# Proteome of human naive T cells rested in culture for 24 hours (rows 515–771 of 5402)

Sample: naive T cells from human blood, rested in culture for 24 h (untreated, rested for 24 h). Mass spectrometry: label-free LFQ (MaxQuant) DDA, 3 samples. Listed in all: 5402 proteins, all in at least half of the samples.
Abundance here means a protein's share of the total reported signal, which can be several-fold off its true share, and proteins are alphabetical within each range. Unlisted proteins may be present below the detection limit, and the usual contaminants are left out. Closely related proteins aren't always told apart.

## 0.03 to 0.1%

| gene | description |
| --- | --- |
| A2M | Alpha-2-macroglobulin |
| ABHD10 | Palmitoyl-protein thioesterase ABHD10, mitochondrial |
| ACAA2 | 3-ketoacyl-CoA thiolase, mitochondrial |
| ACAP1 | Arf-GAP with coiled-coil, ANK repeat and PH domain-containing protein 1 |
| ADD3 | Gamma-adducin |
| AKR1A1 | Aldo-keto reductase family 1 member A1 |
| ANKRD44 | Serine/threonine-protein phosphatase 6 regulatory ankyrin repeat subunit B |
| ATM | Serine-protein kinase ATM |
| ATP5F1C | ATP synthase F(1) complex subunit gamma, mitochondrial |
| BANF1 | Barrier-to-autointegration factor |
| CHD4 | Chromodomain-helicase-DNA-binding protein 4 |
| COPB2 | Coatomer subunit beta' |
| CORO7-PAM16 | Coronin |
| CPNE1 | Copine-1 |
| CRYZ | Quinone oxidoreductase |
| CYCS | Cytochrome c |
| CYFIP2 | Cytoplasmic FMR1-interacting protein 2 |
| DCTN1 | Dynactin subunit 1 |
| DDX6 | Probable ATP-dependent RNA helicase DDX6 |
| DLD | Dihydrolipoyl dehydrogenase, mitochondrial |
| ECH1 | Delta(3,5)-Delta(2,4)-dienoyl-CoA isomerase, mitochondrial |
| EIF2S3/EIF2S3B | Eukaryotic translation initiation factor 2 subunit 3 |
| EIF3B | Eukaryotic translation initiation factor 3 subunit B |
| EIF3C/EIF3CL | Eukaryotic translation initiation factor 3 subunit C |
| EIF3M | Eukaryotic translation initiation factor 3 subunit M |
| ELMO1 | Engulfment and cell motility protein 1 |
| EML4 | Echinoderm microtubule-associated protein-like 4 |
| EPHX2 | Bifunctional epoxide hydrolase 2 |
| ETFB | Electron transfer flavoprotein subunit beta |
| GDI1 | Rab GDP dissociation inhibitor alpha |
| GIMAP5 | GTPase IMAP family member 5 |
| GLO1 | Lactoylglutathione lyase |
| GRAP2 | GRB2-related adapter protein 2 |
| GRB2 | Growth factor receptor-bound protein 2 |
| GRHPR | Glyoxylate reductase/hydroxypyruvate reductase |
| GSTM2 | Glutathione S-transferase Mu 2 |
| GSTO1 | Glutathione S-transferase omega-1 |
| H1-0 | Histone H1.0 |
| HARS1 | Histidine--tRNA ligase, cytoplasmic |
| HDAC1 | Histone deacetylase 1 |
| HLA-B | HLA class I histocompatibility antigen, B alpha chain |
| HMGN2 | Non-histone chromosomal protein HMG-17 |
| HNRNPAB | Heterogeneous nuclear ribonucleoprotein A/B |
| HNRNPDL | Heterogeneous nuclear ribonucleoprotein D-like |
| HSPA4 | Heat shock 70 kDa protein 4 |
| IARS1 | Isoleucine--tRNA ligase, cytoplasmic |
| IGKC | Immunoglobulin kappa constant |
| IMMT | MICOS complex subunit MIC60 |
| INPP5D | Phosphatidylinositol 3,4,5-trisphosphate 5-phosphatase 1 |
| IQGAP2 | Ras GTPase-activating-like protein IQGAP2 |
| ITIH4 | ITIH4 protein |
| KCNAB2 | Voltage-gated potassium channel subunit beta-2 |
| LCK | Tyrosine-protein kinase Lck |
| LIMD2 | LIM domain-containing protein 2 |
| LPXN | Leupaxin |
| LRPPRC | Leucine-rich PPR motif-containing protein, mitochondrial |
| LSM2 | U6 snRNA-associated Sm-like protein LSm2 |
| LYPLA2 | Acyl-protein thioesterase 2 |
| NACA | Nascent polypeptide-associated complex subunit alpha, muscle-specific form |
| NDUFS1 | NADH-ubiquinone oxidoreductase 75 kDa subunit, mitochondrial |
| NFKB1 | Nuclear factor NF-kappa-B p105 subunit |
| NIPSNAP1 | Protein NipSnap homolog 1 |
| NUDT21 | Cleavage and polyadenylation specificity factor subunit 5 |
| PAFAH1B1 | Platelet-activating factor acetylhydrolase IB subunit beta |
| PAK2 | Serine/threonine-protein kinase PAK 2 |
| PDHA1 | Pyruvate dehydrogenase E1 component subunit alpha, somatic form, mitochondrial |
| PDHB | Pyruvate dehydrogenase E1 component subunit beta, mitochondrial |
| PDIA4 | Protein disulfide-isomerase A4 |
| PGLS | 6-phosphogluconolactonase |
| PGM1 | Phosphoglucomutase-1 |
| PIP4K2A | Phosphatidylinositol 5-phosphate 4-kinase type-2 alpha |
| PRKAR1A | cAMP-dependent protein kinase type I-alpha regulatory subunit |
| PRKCSH | Glucosidase 2 subunit beta |
| PSMA4 | Proteasome subunit alpha type-4 |
| PSMB10 | Proteasome subunit beta type-10 |
| PSMB3 | Proteasome subunit beta type-3 |
| PSMD5 | 26S proteasome non-ATPase regulatory subunit 5 |
| RASAL3 | RAS protein activator like-3 |
| RBBP7 | Histone-binding protein RBBP7 |
| RGS10 | Regulator of G-protein signaling 10 |
| RPA2 | Replication protein A 32 kDa subunit |
| RPL31 | Large ribosomal subunit protein eL31 |
| RPLP1 | Large ribosomal subunit protein P1 |
| RPRD1B | Regulation of nuclear pre-mRNA domain-containing protein 1B |
| RPS10 |  |
| RPS17 | Small ribosomal subunit protein eS17 |
| RPS23 | Small ribosomal subunit protein uS12 |
| RUVBL2 | RuvB-like 2 |
| SERPINA1 | Alpha-1-antitrypsin |
| SF1 | Splicing factor 1 |
| SF3A3 | Splicing factor 3A subunit 3 |
| SH3BP1 | SH3 domain-binding protein 1 |
| SMARCC2 | SWI/SNF related BAF chromatin remodeling complex subunit C2 |
| SNRNP70 | U1 small nuclear ribonucleoprotein 70 kDa |
| SNRPA1 | U2 small nuclear ribonucleoprotein A' |
| SNRPD3 | Small nuclear ribonucleoprotein Sm D3 |
| SQOR | Sulfide:quinone oxidoreductase, mitochondrial |
| SRRT | Serrate RNA effector molecule homolog |
| SSRP1 | FACT complex subunit SSRP1 |
| SUCLG1 | Succinate--CoA ligase [ADP/GDP-forming] subunit alpha, mitochondrial |
| TARDBP | TAR DNA-binding protein 43 |
| THRAP3 | Thyroid hormone receptor-associated protein 3 |
| TMOD3 | Tropomodulin-3 |
| TNPO1 | Transportin-1 |
| TOP2B | DNA topoisomerase 2-beta |
| TRA2B | Transformer-2 protein homolog beta |
| TRAF3IP3 | TRAF3-interacting JNK-activating modulator |
| TSTD1 | Thiosulfate:glutathione sulfurtransferase |
| U2AF1 | Splicing factor U2AF 35 kDa subunit |
| UBE2L3 | Ubiquitin-conjugating enzyme E2 L3 |
| USP14 | Ubiquitin carboxyl-terminal hydrolase 14 |

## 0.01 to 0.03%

| gene name | protein |
| --- | --- |
| AARS1 | Alanine--tRNA ligase, cytoplasmic |
| ABCE1 | ATP-binding cassette sub-family E member 1 |
| ACADVL | Very long-chain specific acyl-CoA dehydrogenase, mitochondrial |
| ACLY | ATP-citrate synthase |
| AHSG | Alpha-2-HS-glycoprotein |
| AIFM1 | Apoptosis-inducing factor 1, mitochondrial |
| AIP | AH receptor-interacting protein |
| ANP32E | Acidic leucine-rich nuclear phosphoprotein 32 family member E |
| APOC1 | Apolipoprotein C-I |
| ARHGAP25 | Rho GTPase-activating protein 25 |
| ARHGAP4 | Rho GTPase-activating protein 4 |
| ARL6IP5 | PRA1 family protein 3 |
| ATP1A1 | Sodium/potassium-transporting ATPase subunit alpha-1 |
| ATP5PB | ATP synthase peripheral stalk subunit b, mitochondrial |
| BIN1 | Myc box-dependent-interacting protein 1 |
| BIN2 | Bridging integrator 2 |
| BUB3 | Mitotic checkpoint protein BUB3 |
| C4BPA | C4b-binding protein alpha chain |
| C9 | Complement component C9 |
| CAB39 | Calcium-binding protein 39 |
| CAPN2 | Calpain-2 catalytic subunit |
| CAST | Calpastatin |
| CCAR1 | Cell division cycle and apoptosis regulator protein 1 |
| CD3E | T-cell surface glycoprotein CD3 epsilon chain |
| CELF2 | CUGBP Elav-like family member 2 |
| COX4I1 | Cytochrome c oxidase subunit 4 isoform 1, mitochondrial |
| COX5B | Cytochrome c oxidase subunit 5B, mitochondrial |
| CPNE3 | Copine-3 |
| CPSF6 | Cleavage and polyadenylation specificity factor subunit 6 |
| CTBP1 | C-terminal-binding protein 1 |
| DAZAP1 | DAZ-associated protein 1 |
| DDX18 | ATP-dependent RNA helicase DDX18 |
| DDX21 | Nucleolar RNA helicase 2 |
| DDX46 | Probable ATP-dependent RNA helicase DDX46 |
| DEF6 | Differentially expressed in FDCP 6 homolog |
| DOCK10 | Dedicator of cytokinesis protein 10 |
| DOCK11 | Dedicator of cytokinesis protein 11 |
| EIF3F | Eukaryotic translation initiation factor 3 subunit F |
| EIF3I | Eukaryotic translation initiation factor 3 subunit I |
| EIF4A2 | Eukaryotic initiation factor 4A-II |
| ENO2 | Gamma-enolase |
| EPPK1 | Epiplakin |
| ERAP1 | Endoplasmic reticulum aminopeptidase 1 |
| EWSR1 | RNA-binding protein EWS |
| F2 | Prothrombin |
| FAM98B | Protein FAM98B |
| FGD3 | FYVE, RhoGEF and PH domain-containing protein 3 |
| FKBP5 | Peptidyl-prolyl cis-trans isomerase FKBP5 |
| FLOT1 | Flotillin-1 |
| FNBP1 | Formin-binding protein 1 |
| FUS | RNA-binding protein FUS |
| GART | Trifunctional purine biosynthetic protein adenosine-3 |
| GATD3 | Glutamine amidotransferase class 1 domain containing 3 |
| GBP1 | Guanylate-binding protein 1 |
| GLS | Glutaminase kidney isoform, mitochondrial |
| GLYR1 | Cytokine-like nuclear factor N-PAC |
| GPX1 | Glutathione peroxidase 1 |
| HLA-A | HLA class I histocompatibility antigen, A alpha chain |
| HMGN4 | High mobility group nucleosome-binding domain-containing protein 4 |
| HP | Haptoglobin |
| HPCAL1/HPCA | Hippocalcin-like protein 1 |
| HSPA6 | Heat shock 70 kDa protein 6 |
| HSPH1 | Heat shock protein 105 kDa |
| IDH3A | Isocitrate dehydrogenase [NAD] subunit alpha, mitochondrial |
| IGHG1 | Immunoglobulin heavy constant gamma 1 |
| IGHM | Immunoglobulin heavy constant mu |
| IMPDH2 | Inosine-5'-monophosphate dehydrogenase 2 |
| IPO5 | Importin-5 |
| KHDRBS1 | KH domain-containing, RNA-binding, signal transduction-associated protein 1 |
| LONP1 | Lon protease homolog, mitochondrial |
| LRRC47 | Leucine-rich repeat-containing protein 47 |
| MAGOHB | Protein mago nashi homolog 2 |
| MT-CO2 | Cytochrome c oxidase subunit 2 |
| MTA2 | Metastasis-associated protein MTA2 |
| NARS1 | Asparagine--tRNA ligase, cytoplasmic |
| NEK9 | Serine/threonine-protein kinase Nek9 |
| NUP210 | Nuclear pore membrane glycoprotein 210 |
| OPA1 | Dynamin-like GTPase OPA1, mitochondrial |
| PAFAH1B2 | Platelet-activating factor acetylhydrolase IB subunit alpha2 |
| PAICS | Bifunctional phosphoribosylaminoimidazole carboxylase/phosphoribosylaminoimidazole succinocarboxamide synthetase |
| PCMT1 | Protein-L-isoaspartate(D-aspartate) O-methyltransferase |
| PDS5B | Sister chromatid cohesion protein PDS5 homolog B |
| PML | Protein PML |
| PPP2CB | Serine/threonine-protein phosphatase 2A catalytic subunit beta isoform |
| PREP | Prolyl endopeptidase |
| PRPSAP2 | Phosphoribosyl pyrophosphate synthase-associated protein 2 |
| PSMB4 | Proteasome subunit beta type-4 |
| PSMC2 | 26S proteasome regulatory subunit 7 |
| PSMC4 | 26S proteasome regulatory subunit 6B |
| PSMC5 | 26S proteasome regulatory subunit 8 |
| PSMC6 | 26S proteasome regulatory subunit 10B |
| PSMD13 | 26S proteasome non-ATPase regulatory subunit 13 |
| PSMD7 | 26S proteasome non-ATPase regulatory subunit 7 |
| RAB11B | Ras-related protein Rab-11B |
| RAB7A | Ras-related protein Rab-7a |
| RALY | RNA-binding protein Raly |
| RANBP1 | Ran-specific GTPase-activating protein |
| RARS1 | Arginine--tRNA ligase, cytoplasmic |
| RBM39 | RNA-binding protein 39 |
| RHOG | Rho-related GTP-binding protein RhoG |
| RIPOR2 | Rho family-interacting cell polarization regulator 2 |
| RPA3 | Replication protein A 14 kDa subunit |
| RPL34 | Large ribosomal subunit protein eL34 |
| RPL35 | Large ribosomal subunit protein uL29 |
| RPL35A | Large ribosomal subunit protein eL33 |
| RPS21 | Small ribosomal subunit protein eS21 |
| RPS24 | Small ribosomal subunit protein eS24 |
| RPS26/RPS26P11 | Small ribosomal subunit protein eS26 |
| RPS27L | Ribosomal protein eS27-like |
| RSL1D1 | Ribosomal L1 domain-containing protein 1 |
| SAFB2 | Scaffold attachment factor B2 |
| SARNP | SAP domain-containing ribonucleoprotein |
| SDHB | Succinate dehydrogenase [ubiquinone] iron-sulfur subunit, mitochondrial |
| SERPINB6 | Serpin B6 |
| SERPIND1 | Heparin cofactor 2 |
| SH3BGRL | Adapter SH3BGRL |
| SKAP1 | Src kinase-associated phosphoprotein 1 |
| SLC25A11 | Mitochondrial 2-oxoglutarate/malate carrier protein |
| SMARCA5 | SWI/SNF-related matrix-associated actin-dependent regulator of chromatin subfamily A member 5 |
| SNRPF | Small nuclear ribonucleoprotein F |
| SRI | Sorcin |
| SRRM2 | Serine/arginine repetitive matrix protein 2 |
| SRSF6 | Serine/arginine-rich splicing factor 6 |
| SSBP1 | Single-stranded DNA-binding protein, mitochondrial |
| STK10 | Serine/threonine-protein kinase 10 |
| SYNE2 | Nesprin-2 |
| TCEA1 | Transcription elongation factor A protein 1 |
| TCERG1 | Transcription elongation regulator 1 |
| TFAM | Transcription factor A, mitochondrial |
| THYN1 | Thymocyte nuclear protein 1 |
| TOP1 | DNA topoisomerase 1 |
| TRMT112 | Multifunctional methyltransferase subunit TRM112-like protein |
| TSNAX | Translin-associated protein X |
| UBE2D3 | Ubiquitin-conjugating enzyme E2 D3 |
| UBR4 | E3 ubiquitin-protein ligase UBR4 |
| UGGT1 | UDP-glucose:glycoprotein glucosyltransferase 1 |
| UPF1 | Regulator of nonsense transcripts 1 |
| VARS1 | Valine--tRNA ligase |
| VASP | Vasodilator-stimulated phosphoprotein |
| VAV1 | Proto-oncogene vav |
| VDAC2 | Non-selective voltage-gated ion channel VDAC2 |
| VPS13C | Intermembrane lipid transfer protein VPS13C |
| VPS35 | Vacuolar protein sorting-associated protein 35 |
| VPS4B | Vacuolar protein sorting-associated protein 4B |
| ZC3HAV1 | Zinc finger CCCH-type containing, antiviral 1 |
| ZYX | Zyxin |